# ispA – Farnesyl diphosphate synthase in Pseudomonas putida

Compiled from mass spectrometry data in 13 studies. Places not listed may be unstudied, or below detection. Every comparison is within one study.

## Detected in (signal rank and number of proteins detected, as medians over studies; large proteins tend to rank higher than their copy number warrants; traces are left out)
* cultured cells — no. 1100 of 2100 (12 studies, middle half 920 to 1200)

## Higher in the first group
* membrane-enriched fraction of cultured Pseudomonas putida BIRD-1 ΔaepXVW mutant cells | 2-aminoethylphosphonate as sole phosphorus source vs low phosphate | 4.1x (n=3)
* Pseudomonas putida KT2440 strain HGL0640 cultured in M9 glucose medium | isoprenol vs no isoprenol | 1.5x (n=3)

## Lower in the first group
* Pseudomonas putida KT2440 engineered strain 2595 | 48 h vs 8 h in deepwell plates | 2.4x (n=3)